== etc-1 – E3 ubiquitin-protein ligase etc-1 in Caenorhabditis elegans [O17736] ==

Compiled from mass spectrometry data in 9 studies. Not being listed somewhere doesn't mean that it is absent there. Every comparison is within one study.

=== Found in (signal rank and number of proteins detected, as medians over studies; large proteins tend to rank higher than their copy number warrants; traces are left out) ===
- whole animal: rank 3000 of 5500 (2 studies, 2700 to 3400)
- young adult: rank 3000 of 5200 (2 studies, 2800 to 3200)
- whole organism: rank 3300 of 5300 (1 study)
- whole body: rank 3400 of 5300 (3 studies, 3400 to 4300)
- L4 larva: rank 4000 of 6000 (1 study)

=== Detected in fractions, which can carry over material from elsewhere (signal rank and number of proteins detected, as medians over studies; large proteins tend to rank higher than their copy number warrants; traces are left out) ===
- whole animal, insoluble fraction: rank 1100 of 3900 (1 study)